Title: Host protein changes in Drosophila S2 cells six hours after Cricket paralysis virus infection

Drosophila S2 cells were infected with Cricket paralysis virus at a multiplicity of 10 for six hours and compared with mock-infected cells. Each pair was labelled with light or heavy dimethyl tags and pooled before mass spectrometry. The virus inhibits host cap-dependent translation while its own proteins are made from internal ribosome entry sites, so by this time host proteins with fast turnover may begin to decline.

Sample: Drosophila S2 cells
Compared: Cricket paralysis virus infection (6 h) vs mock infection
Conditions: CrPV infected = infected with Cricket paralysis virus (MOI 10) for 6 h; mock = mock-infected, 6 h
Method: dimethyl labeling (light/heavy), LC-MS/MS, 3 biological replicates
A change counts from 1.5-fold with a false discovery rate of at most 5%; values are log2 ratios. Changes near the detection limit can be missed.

Of 1315 proteins tested, none was higher and 3 lower in “CrPV infected” than in “mock”.

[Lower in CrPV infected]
General odorant-binding protein 99a (Obp99a)  -1.9, 3/3 agree
FI09328p (BcDNA:RH61042)  -1.7, 3/3 agree
Hexokinase (Hex-A)  -1.4, 3/3 agree

Only a few host proteins pass the strict test at this early point. Those that fall include an odorant-binding protein (Obp99a) and hexokinase. Because the ratios are centred on the bulk of proteins, a general decline from translation shutoff would not appear as a change here.